OB domain-containing protein (CELE_F17C11.4), Caenorhabditis elegans

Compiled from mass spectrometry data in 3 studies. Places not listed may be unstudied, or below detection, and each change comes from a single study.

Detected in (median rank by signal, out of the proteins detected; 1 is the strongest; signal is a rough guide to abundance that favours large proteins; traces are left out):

whole animal [no. 4100 of 6000 (1 study)]

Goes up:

whole L1 larvae of Caenorhabditis elegans (wild type N2); UV-B (60 mJ/cm2, 6 h) vs mock treatment: 1.5× (n=5)
whole L1 larvae of Caenorhabditis elegans lin-52(n771) mutants; UV-B (60 mJ/cm2, 6 h) vs mock treatment: 1.5× (n=5)
whole adult Caenorhabditis elegans worms fed E. coli HT115; tif-1A RNAi vs control RNAi at adult day 12: quantified only in tif-1A day 12 (n=5)

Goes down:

whole adult Caenorhabditis elegans worms fed E. coli HT115; adult day 12 vs adult day 2, both control RNAi: quantified only in control day 2 (n=5)